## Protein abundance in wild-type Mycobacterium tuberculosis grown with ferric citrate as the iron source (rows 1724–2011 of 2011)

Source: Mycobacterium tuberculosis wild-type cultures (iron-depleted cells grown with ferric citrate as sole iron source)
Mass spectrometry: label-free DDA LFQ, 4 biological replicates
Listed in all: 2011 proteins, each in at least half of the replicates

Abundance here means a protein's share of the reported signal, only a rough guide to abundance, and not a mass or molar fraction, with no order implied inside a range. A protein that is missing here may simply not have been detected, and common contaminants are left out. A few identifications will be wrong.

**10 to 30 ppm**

| gene | protein name |
| --- | --- |
| aac | Aminoglycoside 2'-N-acetyltransferase |
| adh | Probable alcohol dehydrogenase adh |
| adhE1 | Probable zinc-type alcohol dehydrogenase (E subunit) AdhE1 |
| ald | Alanine dehydrogenase |
| amiA2 | Putative amidase AmiA2 |
| aofH | Putative flavin-containing monoamine oxidase AofH |
| chsH1 | 3-oxo-4,17-pregnadiene-20-carboxyl-CoA hydratase beta subunit |
| chsH2 | 3-oxo-4,17-pregnadiene-20-carboxyl-CoA hydratase alpha subunit |
| chsH3 | Enoyl-CoA hydratase ChsH3 |
| cobH | Precorrin-8X methylmutase |
| cobQ2 | Lipid II isoglutaminyl synthase (glutamine-hydrolyzing) subunit GatD |
| corA | Magnesium transport protein CorA |
| cyp136 | Putative cytochrome P450 136 |
| cyp137 | Putative cytochrome P450 137 |
| cysD | Sulfate adenylyltransferase subunit 2 |
| dnaE1 | DNA polymerase III subunit alpha |
| dosT | Oxygen sensor histidine kinase response regulator DosT |
| dxs | 1-deoxy-D-xylulose-5-phosphate synthase |
| eccB2 | ESX-2 secretion system ATPase EccB2 |
| eccC3 | ESX-3 secretion system protein EccC3 |
| eccD3 | ESX-3 secretion system protein EccD3 |
| eccD5 | ESX-5 secretion system protein EccD5 |
| eccE3 | ESX-3 secretion system protein EccE3 |
| egtE | Probable hercynylcysteine sulfoxide lyase |
| embB | Probable arabinosyltransferase B |
| embC | Probable arabinosyltransferase C |
| ephE | Possible epoxide hydrolase EphE (Epoxide hydratase) (Arene-oxide hydratase) |
| ethR | HTH-type transcriptional regulator EthR |
| fadD12 | Possible long-chain-fatty-acid--CoA ligase FadD12 (Fatty-acid-CoA synthetase) (Fatty-acid-CoA synthase) |
| fadD5 | Probable fatty-acid-CoA ligase FadD5 (Fatty-acid-CoA synthetase) (Fatty-acid-CoA synthase) |
| fadE20 | Probable acyl-CoA dehydrogenase FadE20 |
| fadH | Probable NADPH dependent 2,4-dienoyl-CoA reductase FadH (2,4-dienoyl coenzyme A reductase) (4-enoyl-CoA reductase) |
| fgd2 | F420-dependent hydroxymycolic acid dehydrogenase |
| ftsX | Cell division protein FtsX |
| furA | Transcriptional regulator FurA |
| galE3 | Probable UDP-glucose 4-epimerase GalE3 (Galactowaldenase) (UDP-galactose 4-epimerase) (Uridine diphosphate galactose 4-epimerase) (Uridine diphospho-galactose 4-epimerase) |
| glfT2 | Galactofuranosyltransferase GlfT2 |
| glpD1 | Glycerol-3-phosphate dehydrogenase 1 |
| glpQ2 | Probable glycerophosphodiester phosphodiesterase 2 |
| hemE | Uroporphyrinogen decarboxylase |
| hisH | Imidazole glycerol phosphate synthase subunit HisH |
| htm | 2-heptyl-1-hydroxyquinolin-4(1H)-one methyltransferase |
| iniA | Isoniazid-induced protein IniA |
| iscS | IscS-like cysteine desulfurase |
| lhr | Probable ATP-dependent helicase Lhr (Large helicase-related protein) |
| ligC | DNA ligase C |
| lipE | Probable lipase LipE |
| lpqQ | Possible lipoprotein LpqQ |
| ltp2 | 17-hydroxy-3-oxo-4-pregnene-20-carboxyl-CoA lyase |
| lysX | Lysylphosphatidylglycerol biosynthesis bifunctional protein LysX |
| mbtM | Medium/long-chain-fatty-acid--[acyl-carrier-protein] ligase MbtM |
| mce4B | Mce-family protein Mce4B |
| mce4D | Mce-family protein Mce4D |
| mddA | Methanethiol S-methyltransferase |
| menJ | Menaquinone reductase |
| mltG | Endolytic murein transglycosylase |
| mmpS2 | Probable transport accessory protein MmpS2 |
| mmuM | Probable homocysteine S-methyltransferase MmuM (S-methylmethionine:homocysteine methyltransferase) (Cysteine methyltransferase) |
| moaE1 | Molybdopterin synthase catalytic subunit 1 |
| moeW | Possible molybdopterin biosynthesis protein MoeW |
| moxR3 | Probable methanol dehydrogenase transcriptional regulatory protein MoxR3 |
| mqo | Probable malate:quinone oxidoreductase |
| mtnN | 5'-methylthioadenosine/S-adenosylhomocysteine nucleosidase |
| murG | UDP-N-acetylglucosamine--N-acetylmuramyl-(pentapeptide) pyrophosphoryl-undecaprenol N-acetylglucosamine transferase |
| mutT4 | Putative mutator protein MutT4 |
| narI | Probable respiratory nitrate reductase (Gamma chain) NarI |
| narK2 | Probable nitrate/nitrite transporter NarK2 |
| narX | Nitrate reductase-like protein NarX |
| oppD | Oligopeptide transport ATP-binding protein OppD |
| panB | 3-methyl-2-oxobutanoate hydroxymethyltransferase |
| pcp | Pyrrolidone-carboxylate peptidase |
| phoH2 | Protein PhoH2 |
| pimB | GDP-mannose-dependent alpha-(1-6)-phosphatidylinositol monomannoside mannosyltransferase |
| pks1 | Putative inactive phenolphthiocerol synthesis polyketide synthase type I Pks1 |
| pks10 | Polyketide synthase-like Pks10 |
| pks15 | Putative inactive phenolphthiocerol synthesis polyketide synthase type I Pks15 |
| pks5 | Mycocerosic acid synthase-like polyketide synthase |
| pks7 | Probable polyketide synthase Pks7 |
| pncB1 | Nicotinate phosphoribosyltransferase pncB1 |
| PPE2 | PPE family protein PPE2 |
| PPE20 | Uncharacterized PPE family protein PPE20 |
| purF | Amidophosphoribosyltransferase |
| pyrD | Dihydroorotate dehydrogenase (quinone) |
| recC | RecBCD enzyme subunit RecC |
| rip3 | Putative zinc metalloprotease Rip3 |
| rpfC | Resuscitation-promoting factor RpfC |
| rsfS | Ribosomal silencing factor RsfS |
| Rv0072 | Uncharacterized ABC transporter permease Rv0072 |
| Rv0122 | Uncharacterized protein |
| Rv0221 | Putative diacyglycerol O-acyltransferase Rv0221 |
| Rv0238 | Possible transcriptional regulatory protein (Probably TetR-family) |
| Rv0303 | Probable dehydrogenase/reductase |
| Rv0324 | HTH-type transcriptional regulator Rv0324 |
| Rv0376c | XshC-Cox1 family protein |
| Rv0430 | DUF3263 domain-containing protein |
| Rv0452 | Possible transcriptional regulatory protein |
| Rv0481c | Uncharacterized protein Rv0481c |
| Rv0501 | Uncharacterized protein Rv0501 |
| Rv0502 | Uncharacterized protein Rv0502 |
| Rv0525 | Uncharacterized protein Rv0525 |
| Rv0539 | Uncharacterized glycosyltransferase Rv0539 |
| Rv0543c | Conserved protein |
| Rv0572c | Uncharacterized protein Rv0572c |
| Rv0597c | ATP-binding protein |
| Rv0740 | Protein Rv0740 |
| Rv0807 | SCP_3 domain-containing protein |
| Rv0822c | Conserved protein |
| Rv0830 | Putative S-adenosyl-L-methionine-dependent methyltransferase Rv0830 |
| Rv0862c | Conserved protein |
| Rv0914c | Possible lipid carrier protein or keto acyl-CoA thiolase |
| Rv0998 | Acetyltransferase Pat |
| Rv1062 | PNPLA domain-containing protein |
| Rv1217c | Multidrug efflux system permease protein Rv1217c |
| Rv1366A | Conserved protein |
| Rv1407 | Putative methyltransferase Rv1407 |
| Rv1421 | Nucleotide-binding protein Rv1421 |
| Rv1465 | Possible nitrogen fixation related protein |
| Rv1481 | UPF0353 protein Rv1481 |
| Rv1486c | Uncharacterized protein Rv1486c |
| Rv1501 | Uncharacterized protein Rv1501 |
| Rv1685c | HTH tetR-type domain-containing protein |
| Rv1729c | Putative S-adenosyl-L-methionine-dependent methyltransferase Rv1729c |
| Rv1842c | UPF0053 protein Rv1842c |
| Rv1865c | Probable short-chain type dehydrogenase |
| Rv1920 | Probable membrane protein |
| Rv1954A | Uncharacterized protein Rv1954A |
| Rv1995 | Uncharacterized protein Rv1995 |
| Rv2008c | Uncharacterized protein Rv2008c |
| Rv2042c | Conserved protein |
| Rv2073c | Uncharacterized oxidoreductase Rv2073c |
| Rv2146c | Possible conserved transmembrane protein |
| Rv2205c | Uncharacterized protein Rv2205c |
| Rv2303c | Probable antibiotic-resistance protein |
| Rv2307c | Uncharacterized protein Rv2307c |
| Rv2313c | Uncharacterized protein Rv2313c |
| Rv2366c | UPF0053 protein Rv2366c |
| Rv2375 | Type II toxin-antitoxin system VapB family antitoxin |
| Rv2574 | Uncharacterized protein Rv2574 |
| Rv2633c | Uncharacterized protein Rv2633c |
| Rv2689c | Conserved alanine and valine and glycine rich protein |
| Rv2732c | Probable conserved transmembrane protein |
| Rv2749 | Conserved protein |
| Rv2827c | AbiEi_1 domain-containing protein |
| Rv2840c | YlxR domain-containing protein |
| Rv2851c | UPF0039 protein Rv2851c |
| Rv2980 | Possible conserved secreted protein |
| Rv3049c | Probable monooxygenase |
| Rv3142c | Uncharacterized protein |
| Rv3160c | Possible transcriptional regulatory protein (Probably TetR-family) |
| Rv3189 | Probable NAD(+) phosphorylase Rv3189 |
| Rv3194c | Endopeptidase La |
| Rv3196A | Uncharacterized protein |
| Rv3218 | Conserved protein |
| Rv3225c | 2-aminoglycoside phosphotransferase |
| Rv3228 | Ribosome small subunit-dependent GTPase A |
| Rv3267 | Conserved protein (CPSA-related protein) |
| Rv3376 | Phosphatase Rv3376 |
| Rv3378c | Tuberculosinyl adenosine transferase |
| Rv3437 | Possible conserved transmembrane protein |
| Rv3438 | Conserved protein |
| Rv3479 | Uncharacterized membrane protein Rv3479 |
| Rv3482c | Probable conserved membrane protein |
| Rv3579c | Uncharacterized tRNA/rRNA methyltransferase Rv3579c |
| Rv3603c | Conserved hypothetical alanine and leucine rich protein |
| Rv3618 | Possible monooxygenase |
| Rv3633 | Uncharacterized protein Rv3633 |
| Rv3644c | DNA polymerase III subunit delta |
| Rv3661 | Probable phosphatase Rv3661 |
| Rv3691 | Uncharacterized membrane protein Rv3691 |
| Rv3695 | Possible conserved membrane protein |
| Rv3806c | Decaprenyl-phosphate phosphoribosyltransferase |
| Rv3815c | Possible acyltransferase |
| Rv3819 | Uncharacterized protein |
| smpB | SsrA-binding protein |
| tcrX | Probable transcriptional regulatory protein TcrX |
| tgs4 | Probable diacyglycerol O-acyltransferase Tgs4 |
| thiD | Hydroxymethylpyrimidine/phosphomethylpyrimidine kinase |
| thiE | Thiamine-phosphate synthase |
| trcR | Transcriptional regulatory protein TrcR |
| ugpB | Probable Sn-glycerol-3-phosphate-binding lipoprotein UgpB |
| uvrC | UvrABC system protein C |
| uvrD2 | ATP-dependent DNA helicase UvrD2 |
| vapC20 | 23S rRNA-specific endonuclease VapC20 |
| vapC22 | Ribonuclease VapC22 |
| vapC26 | Ribonuclease VapC26 |
| vapC28 | Ribonuclease VapC28 |
| vapC3 | Ribonuclease VapC3 |
| vapC37 | Ribonuclease VapC37 |
| vapC4 | Ribonuclease VapC4 |
| vapC41 | Ribonuclease VapC41 |
| vapC45 | Putative ribonuclease VapC45 |
| vapC5 | Ribonuclease VapC5 |
| wbbL | N-acetylglucosaminyl-diphospho-decaprenol L-rhamnosyltransferase |
| xseA | Exodeoxyribonuclease 7 large subunit |
| yrbE1A | Conserved integral membrane protein YrbE1A |

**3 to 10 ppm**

| symbol | name |
| --- | --- |
| clpS | ATP-dependent Clp protease adapter protein ClpS |
| cobIJ | Cobalamin biosynthesis protein CobIJ |
| ctpA | Copper-exporting P-type ATPase |
| cyp123 | Putative cytochrome P450 123 |
| cyp138 | Putative cytochrome P450 138 |
| cyp51 | Sterol 14alpha-demethylase |
| darT | DNA ADP-ribosyl transferase |
| deaD | ATP-dependent RNA helicase DeaD |
| der | GTPase Der |
| eccE5 | ESX-5 secretion system protein EccE5 |
| echA11 | Probable enoyl-CoA hydratase EchA11 (Enoyl hydrase) (Unsaturated acyl-CoA hydratase) (Crotonase) |
| echA12 | Probable enoyl-CoA hydratase EchA12 |
| efpA | Uncharacterized MFS-type transporter EfpA |
| ephA | Epoxide hydrolase A |
| fadD24 | Probable fatty-acid-AMP ligase FadD24 (Fatty-acid-AMP synthetase) (Fatty-acid-AMP synthase) |
| fhaB | FHA domain-containing protein FhaB |
| folP2 | Inactive dihydropteroate synthase 2 |
| glfT1 | Galactofuranosyltransferase GlfT1 |
| helZ | Probable helicase HelZ |
| hemA | Glutamyl-tRNA reductase |
| holA | Probable DNA polymerase III subunit delta |
| htdZ | 3-hydroxyacyl-thioester dehydratase Z |
| htpX | Protease HtpX homolog |
| ipdC | (3aS,4S,5R,7aS)-5-hydroxy-7a-methyl-1-oxo-octahydro-1H-indene-4-carboxyl-CoA dehydrogenase |
| kstR2 | HTH-type transcriptional repressor KstR2 |
| lipF | Carboxylesterase/phospholipase LipF |
| mmpL9 | Probable transport protein MmpL9 |
| moeB2 | Probable molybdenum cofactor biosynthesis protein MoeB2 (MPT-synthase sulfurylase) (Molybdopterin synthase sulphurylase) |
| murB | UDP-N-acetylenolpyruvoylglucosamine reductase |
| oxyS | Oxidative stress response regulatory protein OxyS |
| pbpA | Peptidoglycan D,D-transpeptidase PbpA |
| pgsA2 | Putative cardiolipin synthase |
| PPE33 | Uncharacterized PPE family protein PPE33 |
| proV | Possible osmoprotectant (Glycine betaine/carnitine/choline/L-proline) transport ATP-binding protein ABC transporter ProV |
| prrB | Sensor-type histidine kinase PrrB |
| pth | Peptidyl-tRNA hydrolase |
| Rv0043c | Uncharacterized HTH-type transcriptional regulator Rv0043c |
| Rv0176 | Probable conserved Mce associated transmembrane protein |
| Rv0184 | DUF2786 domain-containing protein |
| Rv0312 | Conserved hypothetical proline and threonine rich protein |
| Rv0690c | DUF2332 domain-containing protein |
| Rv0713 | Probable conserved transmembrane protein |
| Rv0817c | Probable conserved exported protein |
| Rv0988 | Possible conserved exported protein |
| Rv1111c | DUF6542 domain-containing protein |
| Rv1322A | Conserved protein |
| Rv1428c | PlsC domain-containing protein |
| Rv1439c | SnoaL-like domain-containing protein |
| Rv1474c | HTH-type transcriptional repressor Rv1474c |
| Rv1526c | Uncharacterized protein Rv1526c |
| Rv1534 | Probable transcriptional regulator |
| Rv1697 | TPPK_C domain-containing protein |
| Rv1823 | UPF0749 protein Rv1823 |
| Rv1828 | Uncharacterized HTH-type transcriptional regulator Rv1828 |
| Rv1914c | Uncharacterized protein |
| Rv2082 | Uncharacterized protein Rv2082 |
| Rv2181 | Polyprenol-phosphate-mannose-dependent alpha-(1-2)-phosphatidylinositol mannoside mannosyltransferase |
| Rv2237 | Uncharacterized protein Rv2237 |
| Rv2253 | Secreted protein |
| Rv2563 | Uncharacterized ABC transporter permease Rv2563 |
| Rv2771c | Flavodoxin |
| Rv3013 | Conserved protein |
| Rv3031 | Probable 1,4-alpha-glucan branching enzyme Rv3031 |
| Rv3213c | Possible SOJ/para-related protein |
| Rv3230c | NADPH oxidoreductase |
| Rv3342 | Uncharacterized methyltransferase Rv3342 |
| Rv3480c | Putative diacyglycerol O-acyltransferase Rv3480c |
| Rv3531c | DUF1214 domain-containing protein |
| Rv3549c | Probable short-chain type dehydrogenase/reductase |
| Rv3698 | Conserved protein |
| Rv3707c | DUF4185 domain-containing protein |
| sdaA | L-serine dehydratase |
| sigB | RNA polymerase sigma factor SigB |
| sigG | ECF RNA polymerase sigma factor SigG |
| tadA | tRNA-specific adenosine deaminase |
| tilS | tRNA(Ile)-lysidine synthase |
| treY | Putative maltooligosyl trehalose synthase |
| vapB35 | Antitoxin VapB35 |
| vapB43 | Antitoxin VapB43 |
| vapB47 | Antitoxin VapB47 |
| vapB5 | Putative antitoxin VapB5 |
| vapC32 | Ribonuclease VapC32 |
| xerD | Tyrosine recombinase XerD |

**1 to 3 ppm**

| gene name | name |
| --- | --- |
| cpsY | Exopolysaccharide phosphotransferase CpsY |
| frdA | Fumarate reductase flavoprotein subunit |
| Rv0441c | Uncharacterized protein Rv0441c |
| Rv0923c | Phage-related replication protein |
| Rv0958 | Possible magnesium chelatase |
| Rv1025 | Conserved protein |
| Rv2125 | PAC2 family protein |
| Rv3077 | Possible hydrolase |
| Rv3226c | Abasic site processing protein |

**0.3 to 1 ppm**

| gene name | protein |
| --- | --- |
| Rv0073 | Uncharacterized ABC transporter ATP-binding protein Rv0073 |